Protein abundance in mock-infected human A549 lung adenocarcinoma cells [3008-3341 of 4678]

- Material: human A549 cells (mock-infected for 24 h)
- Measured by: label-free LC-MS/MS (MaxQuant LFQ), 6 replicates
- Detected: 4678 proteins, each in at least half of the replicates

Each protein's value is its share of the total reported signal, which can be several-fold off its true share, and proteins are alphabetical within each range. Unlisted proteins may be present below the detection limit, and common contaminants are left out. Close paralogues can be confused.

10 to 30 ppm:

| symbol | name |
| --- | --- |
| ABLIM1 | Actin-binding LIM protein 1 |
| ACBD6 | Acyl-CoA-binding domain-containing protein 6 |
| ACP2 | Lysosomal acid phosphatase |
| ACTC1/ACTA1 | Actin, alpha cardiac muscle 1 |
| ADD2 | Beta-adducin |
| ADD3 | Gamma-adducin |
| AFAP1 | Actin filament-associated protein 1 |
| ALG1 | Chitobiosyldiphosphodolichol beta-mannosyltransferase |
| ANAPC4 | Anaphase-promoting complex subunit 4 |
| ANAPC5 | Anaphase-promoting complex subunit 5 |
| ANKRD28 | Serine/threonine-protein phosphatase 6 regulatory ankyrin repeat subunit A |
| AP1G2 | AP-1 complex subunit gamma-like 2 |
| AP1S1 | AP-1 complex subunit sigma-1A |
| APIP | Methylthioribulose-1-phosphate dehydratase |
| APOL2 | Apolipoprotein L2 |
| APOO | MICOS complex subunit MIC26 |
| APOOL | MICOS complex subunit MIC27 |
| ARHGAP17 | Rho GTPase-activating protein 17 |
| ARHGAP26 | Rho GTPase-activating protein 26 |
| ARHGAP5 | Rho GTPase-activating protein 5 |
| ARL6IP4 | ADP-ribosylation factor-like protein 6-interacting protein 4 |
| ATE1 | Arginyl-tRNA--protein transferase 1 |
| ATG16L1 | Autophagy-related protein 16-1 |
| ATG5 | Autophagy protein 5 |
| ATP6V0A1 | V-type proton ATPase 116 kDa subunit a 1 |
| ATP6V1F | V-type proton ATPase subunit F |
| AURKA | Aurora kinase A |
| BCAM | Basal cell adhesion molecule |
| BCAR1 | Breast cancer anti-estrogen resistance protein 1 |
| BCL2L1 | Bcl-2-like protein 1 |
| BCL2L13 | Bcl-2-like protein 13 |
| BCL9L | B-cell CLL/lymphoma 9-like protein |
| BNIP1 | Vesicle transport protein SEC20 |
| BRD2 | Bromodomain-containing protein 2 |
| BRI3BP | BRI3-binding protein |
| BRK1 | Protein BRICK1 |
| BUB1B | Mitotic checkpoint serine/threonine-protein kinase BUB1 beta |
| BUD23 | 18S rRNA (guanine-N(7))-methyltransferase |
| C12orf57 | Protein C10 |
| C8orf33 | UPF0488 protein C8orf33 |
| CACNA2D1 | Voltage-dependent calcium channel subunit alpha-2/delta-1 |
| CAMK2G | Calcium/calmodulin-dependent protein kinase type II subunit gamma |
| CASP3 | Caspase-3 |
| CASP6 | Caspase-6 |
| CBX8 | Chromobox protein homolog 8 |
| CCDC51 | Mitochondrial potassium channel |
| CCDC59 | Thyroid transcription factor 1-associated protein 26 |
| CCDC9 | Coiled-coil domain-containing protein 9 |
| CCN1 | CCN family member 1 |
| CCNB2 | G2/mitotic-specific cyclin-B2 |
| CCNH | Cyclin-H |
| CCS | Copper chaperone for superoxide dismutase |
| CCZ1/CCZ1B | Vacuolar fusion protein CCZ1 homolog |
| CDC42EP4 | Cdc42 effector protein 4 |
| CDK6 | Cyclin-dependent kinase 6 |
| CDK9 | Cyclin-dependent kinase 9 |
| CDKN2AIP | CDKN2A-interacting protein |
| CEP131 | Centrosomal protein of 131 kDa |
| CEP55 | Centrosomal protein of 55 kDa |
| CFDP1 | Craniofacial development protein 1 |
| CHAMP1 | Chromosome alignment-maintaining phosphoprotein 1 |
| CHCHD6 | MICOS complex subunit MIC25 |
| CHD3 | Chromodomain-helicase-DNA-binding protein 3 |
| CHMP1B | Charged multivesicular body protein 1b |
| CHMP6 | Charged multivesicular body protein 6 |
| CHRAC1 | Chromatin accessibility complex protein 1 |
| CLMN | Calmin |
| CLP1 | Polyribonucleotide 5'-hydroxyl-kinase Clp1 |
| CLPP | ATP-dependent Clp protease proteolytic subunit, mitochondrial |
| CLPTM1L | Lipid scramblase CLPTM1L |
| CNOT10 | CCR4-NOT transcription complex subunit 10 |
| COA6 | Cytochrome c oxidase assembly factor 6 homolog |
| COG1 | Conserved oligomeric Golgi complex subunit 1 |
| COG6 | Conserved oligomeric Golgi complex subunit 6 |
| COG7 | Conserved oligomeric Golgi complex subunit 7 |
| COMMD10 | COMM domain-containing protein 10 |
| COMMD4 | COMM domain-containing protein 4 |
| COPS7A | COP9 signalosome complex subunit 7a |
| CREB1 | Cyclic AMP-responsive element-binding protein 1 |
| CTCF | Transcriptional repressor CTCF |
| CWC22 | Pre-mRNA-splicing factor CWC22 homolog |
| CYBC1 | Cytochrome b-245 chaperone 1 |
| DAPK3 | Death-associated protein kinase 3 |
| DBR1 | Lariat debranching enzyme |
| DDI2 | Protein DDI1 homolog 2 |
| DDX49 | Probable ATP-dependent RNA helicase DDX49 |
| DHODH | Dihydroorotate dehydrogenase (quinone), mitochondrial |
| DLG1 | Disks large homolog 1 |
| DMD | Dystrophin |
| DNMBP | Dynamin-binding protein |
| DPYSL3 | Dihydropyrimidinase-related protein 3 |
| DRAP1 | Dr1-associated corepressor |
| EBP | 3-beta-hydroxysteroid-Delta(8),Delta(7)-isomerase |
| ECT2 | Protein ECT2 |
| EEFSEC | Selenocysteine-specific elongation factor |
| EIF4G3 | Eukaryotic translation initiation factor 4 gamma 3 |
| EIPR1 | EARP and GARP complex-interacting protein 1 |
| ELMO2 | Engulfment and cell motility protein 2 |
| EML2 | Echinoderm microtubule-associated protein-like 2 |
| ENO3 | Beta-enolase |
| EP300 | Histone acetyltransferase p300 |
| EPHB2 | Ephrin type-B receptor 2 |
| ERCC1 | DNA excision repair protein ERCC-1 |
| ERLEC1 | Endoplasmic reticulum lectin 1 |
| EXOC1 | Exocyst complex component 1 |
| EXOC2 | Exocyst complex component 2 |
| EXOC6 | Exocyst complex component 6 |
| F11R | Junctional adhesion molecule A |
| FAM3C | Protein FAM3C |
| FASTKD2 | FAST kinase domain-containing protein 2, mitochondrial |
| FAT1 | Protocadherin Fat 1 |
| FBXL18 | F-box/LRR-repeat protein 18 |
| FLAD1 | FAD synthase |
| FNTB | Protein farnesyltransferase subunit beta |
| FRG1 | Protein FRG1 |
| FSIP2 | Fibrous sheath-interacting protein 2 |
| GADD45GIP1 | Large ribosomal subunit protein mL64 |
| GATAD2B | Transcriptional repressor p66-beta |
| GCA | Grancalcin |
| GET4 | Golgi to ER traffic protein 4 homolog |
| GINS1 | DNA replication complex GINS protein PSF1 |
| GNL3L | Guanine nucleotide-binding protein-like 3-like protein |
| GNS | N-acetylglucosamine-6-sulfatase |
| GOLGA1 | Golgin subfamily A member 1 |
| HAUS3 | HAUS augmin-like complex subunit 3 |
| HDGFL3 | Hepatoma-derived growth factor-related protein 3 |
| HDHD3 | Haloacid dehalogenase-like hydrolase domain-containing protein 3 |
| HECTD3 | E3 ubiquitin-protein ligase HECTD3 |
| HGH1 | Protein HGH1 homolog |
| HMGCL | Hydroxymethylglutaryl-CoA lyase, mitochondrial |
| HSPA12A | Heat shock 70 kDa protein 12A |
| HSPA13 | Heat shock 70 kDa protein 13 |
| IFI35 | Interferon-induced 35 kDa protein |
| IFT27 | Intraflagellar transport protein 27 homolog |
| IGFBP3 | Insulin-like growth factor-binding protein 3 |
| INA | Alpha-internexin |
| INPPL1 | Phosphatidylinositol 3,4,5-trisphosphate 5-phosphatase 2 |
| INTS14 | Integrator complex subunit 14 |
| INTS3 | Integrator complex subunit 3 |
| IPO8 | Importin-8 |
| IREB2 | Iron-responsive element-binding protein 2 |
| ISY1 | Pre-mRNA-splicing factor ISY1 homolog |
| ITPRID2 | Protein ITPRID2 |
| ITSN2 | Intersectin-2 |
| KIF15 | Kinesin-like protein KIF15 |
| KIF3B | Kinesin-like protein KIF3B |
| KLKB1 | Plasma kallikrein |
| KMT2A | Histone-lysine N-methyltransferase 2A |
| KRAS | GTPase KRas |
| KYAT3 | Kynurenine--oxoglutarate transaminase 3 |
| LAMP1 | Lysosome-associated membrane glycoprotein 1 |
| LAMTOR5 | Ragulator complex protein LAMTOR5 |
| LMAN2L | VIP36-like protein |
| LNPK | Endoplasmic reticulum junction formation protein lunapark |
| LPGAT1 | Acyl-CoA:lysophosphatidylglycerol acyltransferase 1 |
| LRSAM1 | E3 ubiquitin-protein ligase LRSAM1 |
| LRWD1 | Leucine-rich repeat and WD repeat-containing protein 1 |
| LSM1 | U6 snRNA-associated Sm-like protein LSm1 |
| MAD1L1 | Mitotic spindle assembly checkpoint protein MAD1 |
| MAN1B1 | Endoplasmic reticulum mannosyl-oligosaccharide 1,2-alpha-mannosidase |
| MCFD2 | Multiple coagulation factor deficiency protein 2 |
| MED1 | Mediator of RNA polymerase II transcription subunit 1 |
| MFGE8 | Lactadherin |
| MFN2 | Mitofusin-2 |
| MGME1 | Mitochondrial genome maintenance exonuclease 1 |
| MICOS13 | MICOS complex subunit MIC13 |
| MICU2 | Calcium uptake protein 2, mitochondrial |
| MIEN1 | Migration and invasion enhancer 1 |
| MLF2 | Myeloid leukemia factor 2 |
| MORF4L1 | Mortality factor 4-like protein 1 |
| MORF4L2 | Mortality factor 4-like protein 2 |
| MRM3 | rRNA methyltransferase 3, mitochondrial |
| MRPL30 | Large ribosomal subunit protein uL30m |
| MRPL51 | Large ribosomal subunit protein mL51 |
| MRPL57 | Large ribosomal subunit protein mL63 |
| MRPS14 | Small ribosomal subunit protein uS14m |
| MRPS33 | Small ribosomal subunit protein mS33 |
| MSH3 | DNA mismatch repair protein Msh3 |
| MTMR14 | Phosphatidylinositol-3,5-bisphosphate 3-phosphatase MTMR14 |
| MTPAP | Poly(A) RNA polymerase, mitochondrial |
| MYO10 | Unconventional myosin-X |
| MYO5C | Unconventional myosin-Vc |
| NADK2 | NAD kinase 2, mitochondrial |
| NAPG | Gamma-soluble NSF attachment protein |
| NCOA5 | Nuclear receptor coactivator 5 |
| NCOA7 | Nuclear receptor coactivator 7 |
| NCSTN | Nicastrin |
| NDUFAF4 | NADH dehydrogenase [ubiquinone] 1 alpha subcomplex assembly factor 4 |
| NDUFAF7 | Protein arginine methyltransferase NDUFAF7, mitochondrial |
| NDUFB11 | NADH dehydrogenase [ubiquinone] 1 beta subcomplex subunit 11, mitochondrial |
| NFYC | Nuclear transcription factor Y subunit gamma |
| NHP2 | H/ACA ribonucleoprotein complex subunit 2 |
| NOL8 | Nucleolar protein 8 |
| NPTN | Neuroplastin |
| NSD3 | Histone-lysine N-methyltransferase NSD3 |
| NT5DC2 | 5'-nucleotidase domain-containing protein 2 |
| NTMT1 | N-terminal Xaa-Pro-Lys N-methyltransferase 1 |
| NUBP1 | Cytosolic Fe-S cluster assembly factor NUBP1 |
| NUDCD3 | NudC domain-containing protein 3 |
| NUDT19 | Acyl-coenzyme A diphosphatase NUDT19 |
| ODR4 | Protein odr-4 homolog |
| ORC4 | Origin recognition complex subunit 4 |
| OTUD6B | Deubiquitinase OTUD6B |
| PACSIN3 | Protein kinase C and casein kinase substrate in neurons protein 3 |
| PALM2AKAP2 | PALM2-AKAP2 fusion protein |
| PARD6B | Partitioning defective 6 homolog beta |
| PDE3A | cGMP-inhibited 3',5'-cyclic phosphodiesterase 3A |
| PDRG1 | p53 and DNA damage-regulated protein 1 |
| PEX19 | Peroxisomal biogenesis factor 19 |
| PHF5A | PHD finger-like domain-containing protein 5A |
| PIGK | GPI-anchor transamidase |
| PKN1 | Serine/threonine-protein kinase N1 |
| PLCG1 | 1-phosphatidylinositol 4,5-bisphosphate phosphodiesterase gamma-1 |
| PLEKHG3 | Pleckstrin homology domain-containing family G member 3 |
| PODXL | Podocalyxin |
| POGZ | Pogo transposable element with ZNF domain |
| POLR2J3/POLR2J | DNA-directed RNA polymerase II subunit RPB11-b2 |
| POLR3E | DNA-directed RNA polymerase III subunit RPC5 |
| POM121C | Nuclear envelope pore membrane protein POM 121C |
| POP4 | Ribonuclease P protein subunit p29 |
| PPIG | Peptidyl-prolyl cis-trans isomerase G |
| PPM1F | Protein phosphatase 1F |
| PPP3R1 | Calcineurin subunit B type 1 |
| PPT1 | Palmitoyl-protein thioesterase 1 |
| PREPL | Prolyl endopeptidase-like |
| PRKAB1 | 5'-AMP-activated protein kinase subunit beta-1 |
| PRKACA | cAMP-dependent protein kinase catalytic subunit alpha |
| PRXL2A | Peroxiredoxin-like 2A |
| PTGR2 | Prostaglandin reductase 2 |
| PTP4A2 | Protein tyrosine phosphatase type IVA 2 |
| PTPN2 | Tyrosine-protein phosphatase non-receptor type 2 |
| PTPRF | Receptor-type tyrosine-protein phosphatase F |
| PUM2 | Pumilio homolog 2 |
| QSOX2 | Sulfhydryl oxidase 2 |
| RABGGTB | Geranylgeranyl transferase type-2 subunit beta |
| RAF1 | RAF proto-oncogene serine/threonine-protein kinase |
| RALA | Ras-related protein Ral-A |
| RB1 | Retinoblastoma-associated protein |
| RBBP5 | Retinoblastoma-binding protein 5 |
| RBBP6 | E3 ubiquitin-protein ligase RBBP6 |
| RBFOX2/RBFOX1 | RNA binding protein fox-1 homolog 2 |
| RDH14 | Retinol dehydrogenase 14 |
| REEP3 | Receptor expression-enhancing protein 3 |
| REEP4 | Receptor expression-enhancing protein 4 |
| RER1 | Protein RER1 |
| REXO4 | RNA exonuclease 4 |
| RFC1 | Replication factor C subunit 1 |
| RICTOR | Rapamycin-insensitive companion of mTOR |
| RIPK2 | Receptor-interacting serine/threonine-protein kinase 2 |
| RMDN1 | Regulator of microtubule dynamics protein 1 |
| RMDN3 | Regulator of microtubule dynamics protein 3 |
| RNASEH1 | Ribonuclease H1 |
| RNASEH2B | Ribonuclease H2 subunit B |
| RNF113A | E3 ubiquitin-protein ligase RNF113A |
| RNF181 | E3 ubiquitin-protein ligase RNF181 |
| RNMT | mRNA cap guanine-N(7) methyltransferase |
| RPL36A | Large ribosomal subunit protein eL42 |
| RPP25L | Ribonuclease P protein subunit p25-like protein |
| RPP38 | Ribonuclease P protein subunit p38 |
| RPP40 | Ribonuclease P protein subunit p40 |
| RPS6KA1 | Ribosomal protein S6 kinase alpha-1 |
| RTCA | RNA 3'-terminal phosphate cyclase |
| RTN4IP1 | NAD(P)H oxidoreductase RTN4IP1, mitochondrial |
| SACS | Sacsin |
| SCAF1 | Splicing factor, arginine/serine-rich 19 |
| SCAF11 | Protein SCAF11 |
| SCARB1 | Scavenger receptor class B member 1 |
| SCPEP1 | Retinoid-inducible serine carboxypeptidase |
| SELENBP1 | Methanethiol oxidase |
| SH3GLB1 | Endophilin-B1 |
| SHCBP1 | SHC SH2 domain-binding protein 1 |
| SHKBP1 | SH3KBP1-binding protein 1 |
| SHPK | Sedoheptulokinase |
| SLC27A4 | Long-chain fatty acid transport protein 4 |
| SLC30A6 | Zinc transporter 6 |
| SLC38A2 | Sodium-coupled neutral amino acid symporter 2 |
| SLC39A7 | Zinc transporter SLC39A7 |
| SLC7A11 | Cystine/glutamate transporter |
| SMPD4 | Sphingomyelin phosphodiesterase 4 |
| SNRPC | U1 small nuclear ribonucleoprotein C |
| SNTB2 | Beta-2-syntrophin |
| SPECC1L | Cytospin-A |
| SPINT2 | Kunitz-type protease inhibitor 2 |
| SPTY2D1 | Protein SPT2 homolog |
| SRBD1 | S1 RNA-binding domain-containing protein 1 |
| SREK1 | Splicing regulatory glutamine/lysine-rich protein 1 |
| SRPK2 | SRSF protein kinase 2 |
| SSU72 | RNA polymerase II subunit A C-terminal domain phosphatase SSU72 |
| STAT5B/STAT5A | Signal transducer and activator of transcription 5B |
| STK26 | Serine/threonine-protein kinase 26 |
| STX5 | Syntaxin-5 |
| SUGP2 | SURP and G-patch domain-containing protein 2 |
| SUMO3 | Small ubiquitin-related modifier 3 |
| SUN1 | SUN domain-containing protein 1 |
| TAGLN | Transgelin |
| TAPBP | Tapasin |
| TBC1D23 | TBC1 domain family member 23 |
| TEAD1 | Transcriptional enhancer factor TEF-1 |
| TEX264 | Testis-expressed protein 264 |
| TIA1 | Cytotoxic granule associated RNA binding protein TIA1 |
| TIMELESS | Protein timeless homolog |
| TIMMDC1 | Complex I assembly factor TIMMDC1, mitochondrial |
| TMEM126A | Transmembrane protein 126A |
| TNS4 | Tensin-4 |
| TOLLIP | Toll-interacting protein |
| TOR3A | Torsin-3A |
| TRABD | TraB domain-containing protein |
| TRAPPC3 | Trafficking protein particle complex subunit 3 |
| TRAPPC4 | Trafficking protein particle complex subunit 4 |
| TRIP4 | Activating signal cointegrator 1 |
| TSPYL1 | Testis-specific Y-encoded-like protein 1 |
| TYMP | Thymidine phosphorylase |
| UBA3 | NEDD8-activating enzyme E1 catalytic subunit |
| UBE2A | Ubiquitin-conjugating enzyme E2 A |
| UBE2Q1 | Ubiquitin-conjugating enzyme E2 Q1 |
| UBE4B | Ubiquitin conjugation factor E4 B |
| UBL4A | Ubiquitin-like protein 4A |
| UBXN4 | UBX domain-containing protein 4 |
| UPF3B | Regulator of nonsense transcripts 3B |
| UPP1 | Uridine phosphorylase 1 |
| URB1 | Nucleolar pre-ribosomal-associated protein 1 |
| URM1 | Ubiquitin-related modifier 1 |
| VAMP7 | Vesicle-associated membrane protein 7 |
| VAV2 | Guanine nucleotide exchange factor VAV2 |
| VIRMA | Protein virilizer homolog |
| VPS33A | Vacuolar protein sorting-associated protein 33A |
| VPS51 | Vacuolar protein sorting-associated protein 51 homolog |
| VRK2 | Serine/threonine-protein kinase VRK2 |
| VTI1B | Vesicle transport through interaction with t-SNAREs homolog 1B |
| WDR33 | pre-mRNA 3' end processing protein WDR33 |
| WDR55 | WD repeat-containing protein 55 |
| XPC | DNA repair protein complementing XP-C cells |
| XPNPEP3 | Xaa-Pro aminopeptidase 3 |
| YAP1 | Transcriptional coactivator YAP1 |